== Eukaryotic translation initiation factor 3 subunit L (RHTO_02934) in Rhodotorula toruloides [M7X4F4] ==

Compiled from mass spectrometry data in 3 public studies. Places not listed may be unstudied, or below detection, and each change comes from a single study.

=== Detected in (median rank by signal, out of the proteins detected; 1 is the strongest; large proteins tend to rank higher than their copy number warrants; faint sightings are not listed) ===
• cultured cells; no. 520 of 2800 (3 studies, 510 to 880)

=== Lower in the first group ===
• Rhodotorula toruloides cells grown on xylose in batch bioreactors; 120 h stationary phase vs 48 h exponential phase: 2.1-fold (n=3)
• Rhodotorula toruloides cells grown on xylose in batch bioreactors; 168 h late stationary phase vs 48 h exponential phase: 2.7-fold (n=3)